Title: Human blood plasma lipids in metabolic syndrome versus healthy controls (negative-ion mode)

Blood plasma from adults with metabolic syndrome, sampled at their first study visit, was compared with plasma from healthy controls by reversed-phase LC-MS lipidomics in negative-ion mode. Metabolic syndrome is a cluster of abdominal obesity, raised blood pressure, high fasting glucose, high triglycerides and low HDL cholesterol, and it carries a higher risk of diabetes and cardiovascular disease. The study does not say what happened between visits.

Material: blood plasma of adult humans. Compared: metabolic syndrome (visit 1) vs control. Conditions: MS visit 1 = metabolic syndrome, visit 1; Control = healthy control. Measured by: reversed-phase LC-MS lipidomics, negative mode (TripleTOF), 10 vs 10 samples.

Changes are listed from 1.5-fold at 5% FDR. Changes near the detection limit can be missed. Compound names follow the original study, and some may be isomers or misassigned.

Of 164 compounds tested, none was higher and 1 lower in “MS visit 1” than in “Control”.

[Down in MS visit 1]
Compound	Fold	Same direction in
LPE 16:0	1.7-fold	10/10

Lysophosphatidylethanolamine 16:0 is lower in metabolic syndrome plasma. Lysophospholipids circulate largely bound to albumin and lipoproteins.